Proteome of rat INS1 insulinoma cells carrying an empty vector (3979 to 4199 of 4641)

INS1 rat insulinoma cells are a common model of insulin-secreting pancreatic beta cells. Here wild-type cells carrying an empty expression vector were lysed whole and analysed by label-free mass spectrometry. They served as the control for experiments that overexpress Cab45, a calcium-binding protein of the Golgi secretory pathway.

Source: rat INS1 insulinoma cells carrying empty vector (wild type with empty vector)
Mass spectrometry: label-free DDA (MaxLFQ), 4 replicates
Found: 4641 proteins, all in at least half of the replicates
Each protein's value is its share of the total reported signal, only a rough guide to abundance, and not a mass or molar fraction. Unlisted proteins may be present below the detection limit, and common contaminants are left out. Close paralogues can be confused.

gene,protein,amount (ppm),found in
Zfp91,E3 ubiquitin-protein ligase ZFP91,5.3,4/4
Tnrc6b,Trinucleotide repeat containing adaptor 6B,5.3,4/4
Igfbp2,Insulin-like growth factor-binding protein 2,5.3,4/4
Orc2,Origin recognition complex subunit 2,5.3,3/4
Ctsf,Cathepsin F,5.3,4/4
Zfp385a,Zfp385a protein,5.3,4/4
Gga3,ADP-ribosylation factor-binding protein GGA3,5.2,4/4
Mrpl48,Mitochondrial ribosomal protein L48,5.2,4/4
A0A0G2KAF1,,5.2,4/4
Lyrm7,Complex III assembly factor LYRM7,5.2,4/4
Ilkap,Integrin-linked kinase-associated serine/threonine phosphatase 2C,5.2,4/4
A0A0G2K4D5,,5.2,4/4
Sirt2,NAD-dependent protein deacetylase sirtuin-2,5.2,4/4
Zcchc9,Zinc finger CCHC domain-containing protein 9,5.1,3/4
Nsg2,Neuronal vesicle trafficking-associated protein 2,5.1,4/4
Clcn3,H(+)/Cl(-) exchange transporter 3,5.1,4/4
Fra10ac1,Protein FRA10AC1 homolog,5.1,4/4
Selenom,Selenoprotein M,5.1,3/4
Tstd3,Thiosulfate sulfurtransferase like domain containing 3,5.1,4/4
Tcaf2c,TRPM8 channel associated factor 2C,5.1,4/4
Sgf29,SAGA-associated factor 29,5.1,3/4
Wdr48,WD repeat-containing protein 48,5.1,4/4
Ripk1,Receptor-interacting serine/threonine-protein kinase 1,5.1,3/4
Med4,Mediator of RNA polymerase II transcription subunit 4,5.1,4/4
Upf3b,"UPF3B, regulator of nonsense mediated mRNA decay",5.1,4/4
Slc12a2,Solute carrier family 12 member 2,5.1,4/4
Pmvk,Phosphomevalonate kinase,5.1,4/4
Crip2,Cysteine-rich protein 2,5.1,3/4
Nudt4,Diphosphoinositol polyphosphate phosphohydrolase 2,5.1,3/4
Snapin,SNARE-associated protein Snapin,5,4/4
Hdac3,Histone deacetylase 3,5,4/4
Mocs3,Adenylyltransferase and sulfurtransferase MOCS3,5,4/4
Gorasp1,Golgi reassembly-stacking protein 1,5,4/4
Ap1g2,Junctophilin,5,4/4
Dnajc1,DnaJ homolog subfamily C member 1,5,4/4
Vps37c,VPS37C subunit of ESCRT-I,5,4/4
Ncaph2,Condensin-2 complex subunit H2,5,4/4
Cnnm3,Metal transporter,5,4/4
Ndfip1,NEDD4 family-interacting protein 1,5,4/4
Mrpl18,,4.9,2/4
Pip4k2b,Phosphatidylinositol 5-phosphate 4-kinase type-2 beta,4.9,4/4
Yipf5,Protein YIPF5,4.9,4/4
Rpe,ribulose-phosphate 3-epimerase,4.9,4/4
Srek1,Splicing regulatory glutamine/lysine-rich protein 1,4.9,3/4
Fchsd1,F-BAR and double SH3 domains protein 1,4.9,4/4
Enpp1,Ectonucleotide pyrophosphatase/phosphodiesterase family member 1,4.9,4/4
Wdr6,tRNA (34-2'-O)-methyltransferase regulator WDR6,4.9,3/4
Mpc1,Mitochondrial pyruvate carrier 1,4.9,4/4
Abcb6,ATP-binding cassette sub-family B member 6,4.9,4/4
Tfeb,Transcription factor EB,4.9,2/4
Rab33b,small monomeric GTPase,4.9,4/4
Arih2,E3 ubiquitin-protein ligase ARIH2,4.9,4/4
Aplp2,Amyloid beta precursor like protein 2,4.8,4/4
Hirip3,HIRA interacting protein 3,4.8,3/4
Ctsl,Procathepsin L,4.8,4/4
Mbnl1,Muscleblind-like splicing regulator 1,4.8,4/4
Hddc2,5'-deoxynucleotidase HDDC2,4.8,4/4
Pcdh1,Protocadherin 1,4.8,4/4
Maip1,"m-AAA protease-interacting protein 1, mitochondrial",4.8,4/4
Chmp3,Charged multivesicular body protein 3,4.8,2/4
Sptlc1,Serine palmitoyltransferase 1,4.8,4/4
Pla2g15,Lysosomal phospholipase A and acyltransferase,4.8,4/4
Kidins220,Kinase D-interacting substrate of 220 kDa,4.8,3/4
Dusp12,Dual specificity protein phosphatase 12,4.8,4/4
Prkaa2,5'-AMP-activated protein kinase catalytic subunit alpha-2,4.8,4/4
Gamt,Guanidinoacetate N-methyltransferase,4.8,4/4
Bloc1s2,Biogenesis of lysosome-related organelles complex-1 subunit 2,4.7,3/4
Tapt1,,4.7,3/4
Ints9,Integrator complex subunit 9,4.7,4/4
Slc39a6,Zinc transporter ZIP6,4.7,4/4
Rabl3,,4.7,4/4
Pou2f1,"POU domain, class 2, transcription factor 1",4.7,4/4
Alg3,"Dol-P-Man:Man(5)GlcNAc(2)-PP-Dol alpha-1,3-mannosyltransferase",4.7,4/4
Osbpl8,Oxysterol-binding protein,4.7,4/4
Ddx20,Probable ATP-dependent RNA helicase DDX20,4.7,3/4
Coa5,,4.7,4/4
Prcp,Lysosomal Pro-X carboxypeptidase,4.7,4/4
Xpo6,Exportin-6,4.7,4/4
Lpin1,phosphatidate phosphatase,4.7,4/4
Wdr55,WD repeat-containing protein 55,4.7,3/4
Trmt5,tRNA (guanine(37)-N1)-methyltransferase,4.7,4/4
Heatr6,HEAT repeat-containing protein 6,4.7,4/4
A0JPQ7,Uncharacterized protein C19orf47 homolog,4.7,4/4
Terf2,Telomeric repeat-binding factor,4.7,3/4
Rpo1-3,,4.7,4/4
Mgme1,Mitochondrial genome maintenance exonuclease 1,4.7,3/4
Zfand6,AN1-type zinc finger protein 6,4.7,4/4
Slc35b1,Solute carrier family 35 member B1,4.7,4/4
Asf1a,Anti-silencing function 1A histone chaperone,4.6,4/4
Chd3,Chromodomain helicase DNA binding protein 3,4.6,4/4
Nxn,Nucleoredoxin,4.6,4/4
Sp110,Sp110 nuclear body protein,4.6,3/4
Tex2,Testis expressed 2,4.6,4/4
Gmip,Gem-interacting protein,4.6,4/4
Ncoa2,Nuclear receptor coactivator 2,4.6,3/4
Fermt2,Fermitin family homolog 2 (Drosophila),4.6,4/4
Ncapd3,Condensin-2 complex subunit D3,4.6,4/4
Fam204a,"Family with sequence similarity 204, member A",4.6,3/4
A0A0G2JTH1,,4.6,4/4
Dctd,Deoxycytidylate deaminase,4.6,4/4
Lmbrd1,Lysosomal cobalamin transport escort protein LMBD1,4.6,2/4
Gemin4,Gem (nuclear organelle) associated protein 4,4.6,4/4
Xpr1,Solute carrier family 53 member 1,4.6,4/4
Exosc1,Exosome complex component CSL4,4.5,4/4
Snca,Alpha-synuclein,4.5,4/4
Gpr107,Protein GPR107,4.5,2/4
Ftsj1,Putative tRNA (cytidine(32)/guanosine(34)-2-O)-methyltransferase,4.5,4/4
Ubxn6,UBX domain protein 6,4.5,4/4
Dtymk,dTMP kinase,4.5,4/4
Ggnbp2,Gametogenetin-binding protein 2,4.5,4/4
Map9,Microtubule-associated protein 9,4.5,3/4
Pank4,4'-phosphopantetheine phosphatase,4.5,4/4
Frmd4a,FERM domain containing 4A,4.5,3/4
Lpgat1,Lysophosphatidylglycerol acyltransferase 1,4.5,4/4
Q6AY64,UPF0669 protein C6orf120 homolog,4.5,3/4
Enpp2,Autotaxin,4.5,4/4
Elp4,Elongator complex protein 4,4.4,4/4
Pcif1,Uncharacterized protein,4.4,3/4
Vgll4,,4.4,4/4
Nif3l1,NIF3-like protein 1,4.4,3/4
Pak1ip1,,4.4,3/4
Chuk,Inhibitor of nuclear factor kappa-B kinase subunit alpha,4.4,3/4
Dcun1d1,DCN1-like protein,4.4,4/4
Dap,Death-associated protein 1,4.4,4/4
Arhgap18,Rho GTPase-activating protein 18,4.4,3/4
Mrm2,"rRNA methyltransferase 2, mitochondrial",4.4,4/4
Cntn1,Contactin-1,4.4,4/4
Araf,Serine/threonine-protein kinase A-Raf,4.4,4/4
Myo1e,Unconventional myosin-Ie,4.3,4/4
Sumf1,Formylglycine-generating enzyme,4.3,4/4
Bphl,Biphenyl hydrolase-like (Serine hydrolase),4.3,4/4
Q6AXM9,RNA ligase 1,4.3,4/4
Bcr,Breakpoint cluster region protein,4.3,4/4
Rhpn2,Rhophilin-2,4.3,3/4
Sema4b,Semaphorin 4B,4.3,4/4
Naa40,N-alpha-acetyltransferase 40,4.3,4/4
Fuom,Fucose mutarotase,4.3,4/4
Golt1b,Golgi transport 1B,4.3,4/4
Emc6,ER membrane protein complex subunit 6,4.3,4/4
Ift27,Intraflagellar transport 27,4.2,4/4
Pkib,cAMP-dependent protein kinase inhibitor beta,4.2,4/4
Nedd1,NEDD1 gamma-tubulin ring complex targeting factor,4.2,4/4
Vps26c,Vacuolar protein sorting-associated protein 26C,4.2,4/4
Tomm7,Mitochondrial import receptor subunit TOM7 homolog,4.2,4/4
Mmtag2,Multiple myeloma tumor-associated protein 2 homolog,4.2,4/4
Pex5l,PEX5-related protein,4.2,2/4
Cog6,Conserved oligomeric Golgi complex subunit 6,4.2,4/4
G6pc3,Glucose-6-phosphatase 3,4.2,4/4
Adgrl2,Adhesion G protein-coupled receptor L2,4.2,4/4
Aftph,Aftiphilin,4.2,4/4
Snx15,Sorting nexin-15,4.1,3/4
Tm6sf2,Transmembrane 6 superfamily member 2,4.1,4/4
Drosha,Ribonuclease 3,4.1,4/4
Zfp346,Zinc finger protein 346,4.1,4/4
Ttc39a,Tetratricopeptide repeat domain 39A,4.1,3/4
Triap1,TP53 regulated inhibitor of apoptosis 1,4.1,4/4
Yipf6,Protein YIPF6,4.1,3/4
Sgsm3,Small G protein signaling modulator 3,4.1,2/4
Wls,Protein wntless homolog,4.1,3/4
Tfb2m,"Dimethyladenosine transferase 2, mitochondrial",4.1,4/4
Prdm2,PR domain zinc finger protein 2,4.1,2/4
Sugp1,SURP and G-patch domain-containing protein 1,4.1,4/4
Mcub,Calcium uniporter regulatory subunit MCUb,4.1,3/4
Pi4kb,Phosphatidylinositol 4-kinase beta,4.1,4/4
Macrod1,ADP-ribose glycohydrolase MACROD1,4,4/4
Dlgap4,Disks large-associated protein 4,4,4/4
Smyd5,Protein-lysine N-trimethyltransferase SMYD5,4,4/4
Pik3c2a,Phosphatidylinositol 4-phosphate 3-kinase C2 domain-containing subunit alpha,4,3/4
Stard7,Phosphatidylcholine transfer protein,4,2/4
Sgsh,,4,2/4
Zmym3,Zinc finger MYM-type containing 3,4,4/4
Cops9,COP9 signalosome complex subunit 9,4,4/4
Arfrp1,ADP-ribosylation factor-related protein 1,4,4/4
Cwc22,Pre-mRNA-splicing factor CWC22 homolog,4,4/4
Coro2b,Coronin,4,4/4
Tfb1m,"Dimethyladenosine transferase 1, mitochondrial",4,3/4
Mlst8,Target of rapamycin complex subunit LST8,3.9,4/4
Mat1a,S-adenosylmethionine synthase isoform type-1,3.9,4/4
Dym,Dymeclin,3.9,4/4
Armcx2,"Armadillo repeat containing, X-linked 2",3.9,3/4
Gpr89b,G protein-coupled receptor 89B,3.9,3/4
Atg7,Ubiquitin-like modifier-activating enzyme ATG7,3.9,4/4
Mrpl33,Large ribosomal subunit protein bL33m,3.9,2/4
Sec62,Translocation protein SEC62,3.9,3/4
Nanp,N-acylneuraminate-9-phosphatase,3.9,4/4
Pex1,Peroxisomal ATPase PEX1,3.9,3/4
Trip4,Activating signal cointegrator 1,3.9,4/4
Rilpl1,RILP-like protein 1,3.9,4/4
Mtx3,,3.9,4/4
Elavl2,ELAV-like protein 2,3.9,4/4
Large2,Xylosyl- and glucuronyltransferase LARGE2,3.9,4/4
Tsen54,tRNA splicing endonuclease subunit 54,3.9,4/4
Hsd17b7,3-keto-steroid reductase/17-beta-hydroxysteroid dehydrogenase 7,3.9,3/4
Itch,E3 ubiquitin-protein ligase,3.8,3/4
Pik3c3,Phosphatidylinositol 3-kinase catalytic subunit type 3,3.8,4/4
Elf3,ETS-related transcription factor Elf-3,3.8,4/4
Bid,BH3-interacting domain death agonist,3.8,4/4
Tfdp1,Transcription factor,3.8,4/4
Alkbh6,Alkbh6 protein,3.8,4/4
Paxx,"PAXX, non-homologous end joining factor",3.8,4/4
Nrf1,Nuclear respiratory factor 1,3.8,3/4
Slc38a4,Sodium-coupled neutral amino acid transporter 4,3.8,4/4
Pum2,Pumilio RNA-binding family member 2,3.8,4/4
Gatb,"Glutamyl-tRNA(Gln) amidotransferase subunit B, mitochondrial",3.7,4/4
Mrpl34,Ribosomal protein L34,3.7,4/4
Noct,Nocturnin,3.7,4/4
Slc44a1,Choline transporter-like protein 1,3.7,4/4
Ap3s2,Adaptor related protein complex 3 subunit sigma 2,3.7,3/4
Tubgcp4,Gamma-tubulin complex component,3.7,3/4
Dyrk1a,Dual specificity tyrosine-phosphorylation-regulated kinase 1A,3.7,4/4
Lims1,LIM and senescent cell antigen-like-containing domain protein,3.7,4/4
Tubb6,,3.7,2/4
Ints2,BRCA1 interacting helicase 1,3.7,3/4
Fam185a,,3.7,4/4
Chrac1,,3.7,4/4
Bloc1s1,Biogenesis of lysosome-related organelles complex 1 subunit 1,3.7,4/4
Mrp63,,3.7,2/4
Wipi1,WD repeat domain phosphoinositide-interacting protein 1,3.7,4/4
Tspan13,Tetraspanin-13,3.6,2/4
Commd8,COMM domain containing 8,3.6,4/4
Lrch2,Leucine rich repeats and calponin homology domain containing 2,3.6,4/4